## lmo7a (LIM domain 7a) in Danio rerio

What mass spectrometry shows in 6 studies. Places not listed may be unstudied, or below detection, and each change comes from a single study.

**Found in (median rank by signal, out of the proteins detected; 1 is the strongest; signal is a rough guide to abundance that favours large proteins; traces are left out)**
• ventricle  no. 380 of 5000 (1 study)
• atrium  no. 420 of 5300 (1 study)
• embryo  no. 1300 of 7700 (1 study)
• heart  no. 750 of 1200 (1 study)
• larval trunk  no. 3700 of 5700 (1 study)
• liver  no. 3500 of 5200 (1 study)

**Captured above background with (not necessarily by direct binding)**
• ventricles of adult zebrafish hearts | fully decellularized vs native whole ventricles | quantified only in fully decellularized (n=3)
• ventricles of adult zebrafish hearts | half-decellularized vs native whole ventricles | quantified only in half decellularized (n=3)